Title: Effect of 8 Gy total-body irradiation on mouse red blood cell metabolites

Saline-infused mice were exposed to 8 Gy of cesium-137 gamma rays in two fractions three hours apart, and their red blood cells were collected four days later. The comparison is with saline-infused mice that were not irradiated. Such doses ablate the bone marrow, halting the production of new blood cells.

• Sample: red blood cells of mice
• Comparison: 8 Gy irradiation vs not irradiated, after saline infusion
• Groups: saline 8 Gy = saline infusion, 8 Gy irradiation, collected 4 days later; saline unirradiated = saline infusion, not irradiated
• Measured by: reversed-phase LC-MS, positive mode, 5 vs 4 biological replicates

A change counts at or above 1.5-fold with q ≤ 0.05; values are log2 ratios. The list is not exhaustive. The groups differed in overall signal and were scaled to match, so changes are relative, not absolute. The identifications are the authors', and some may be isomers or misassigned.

Of 98 compounds tested, 4 were higher and 15 lower in “saline 8 Gy” than in “saline unirradiated”.

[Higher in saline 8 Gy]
• Indoxyl — +1.3, 4/5 agree
• Pyridoxamine 5'-phosphate — +1.2, 5/5 agree
• Phosphate — +1.0, 5/5 agree
• Pantetheine — +0.9, 5/5 agree

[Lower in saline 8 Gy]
• Spermidine — -3.2, 5/5 agree
• Inosine — -2.2, 5/5 agree
• CAR 10:1 — -1.9, 5/5 agree
• CAR 8:0 — -1.8, 5/5 agree
• CAR 8:1 — -1.7, 5/5 agree
• Spermine — -1.5, 5/5 agree
• Hypoxanthine — -1.3, 5/5 agree
• Putrescine — -1.2, 5/5 agree
• CAR 6:0 — -1.1, 5/5 agree
• CAR 3:0 — -0.9, 5/5 agree
• 5,6-Dihydrouracil — -0.9, 5/5 agree
• CAR 14:0 — -0.9, 5/5 agree
• CAR 20:4 — -0.8, 5/5 agree
• Cytosine — -0.6, 5/5 agree
• CoA 18:2 — -0.6, 5/5 agree

Spermidine falls most sharply, and spermine and putrescine also decline. So do inosine and hypoxanthine, which come from purine breakdown, and several short- and medium-chain acylcarnitines. Loss of newly made red cells after marrow ablation may account for part of this pattern.